Title: BP3136, Sulfatase, Bordetella pertussis

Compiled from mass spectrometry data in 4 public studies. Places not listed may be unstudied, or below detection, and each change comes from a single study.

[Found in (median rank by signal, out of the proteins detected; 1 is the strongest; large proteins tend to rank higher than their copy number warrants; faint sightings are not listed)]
• cultured cells  #730 of 1500 (4 studies, 650 to 970)

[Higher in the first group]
• Bordetella pertussis Tohama I cultured in Steiner-Scholte medium; hfq deletion vs wild type, both in iron-replete medium: 4.6x (n=4)
• Bordetella pertussis Tohama I cultured in Steiner-Scholte medium; iron-depleted vs iron-replete medium, wild type: 3x (n=4)

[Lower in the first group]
• Bordetella pertussis Tohama I cultured in Steiner-Scholte medium; hfq deletion vs wild type, both in iron-depleted medium: 5.4x (n=4)
• Bordetella pertussis Tohama I cultured in Steiner-Scholte medium; iron-depleted vs iron-replete medium, hfq mutant: 9.1x (n=4)